== Large ribosomal subunit protein eL37y (RPL37B) in Arabidopsis thaliana ==

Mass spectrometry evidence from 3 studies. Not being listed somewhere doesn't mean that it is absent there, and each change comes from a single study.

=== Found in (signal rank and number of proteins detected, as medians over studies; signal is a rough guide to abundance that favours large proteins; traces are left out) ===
- seed; #1500 of 7800 (1 study)
- leaf; #1700 of 3700 (1 study)

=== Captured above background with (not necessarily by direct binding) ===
- YFP-RH3 pull-down vs untransformed control, Pst DC3000 hrcC- inoculated [anti-GFP pull-downs from leaves of adult Arabidopsis thaliana plants inoculated with Pseudomonas syringae pv. tomato DC3000 hrcC-]: 6.6× (n=3)